**Uncharacterized protein (At2g37400) in Arabidopsis thaliana**

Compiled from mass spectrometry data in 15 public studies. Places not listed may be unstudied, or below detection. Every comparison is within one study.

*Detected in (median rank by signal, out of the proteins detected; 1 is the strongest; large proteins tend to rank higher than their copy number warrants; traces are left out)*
seed [no. 940 of 7800 (1 study)]
seedling [no. 2700 of 4700 (9 studies, middle half 1900 to 3000)]
whole plant [no. 3000 of 4900 (3 studies, 1500 to 3300)]

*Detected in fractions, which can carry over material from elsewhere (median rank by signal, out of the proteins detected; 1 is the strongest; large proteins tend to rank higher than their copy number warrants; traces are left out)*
cell suspension culture, soluble fraction [no. 1700 of 6000 (1 study)]

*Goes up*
150 mM NaCl for 2 days vs untreated, in Col-0 [seedlings of Arabidopsis thaliana Col-0]: 1.9x (n=3)

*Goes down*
snap33-1 mutant vs wild type [12-day-old Arabidopsis thaliana seedlings]: 2.7x (n=3)
carbon starvation vs control with carbon [Arabidopsis thaliana Col-0 plants]: 2.1x (n=4)
carbon starvation vs control with carbon, in atg5 knockout [Arabidopsis thaliana plants]: quantified only in atg5 control (n=4)
carbon starvation vs control with carbon, in atg7 knockout [Arabidopsis thaliana plants]: 1.6x (n=4)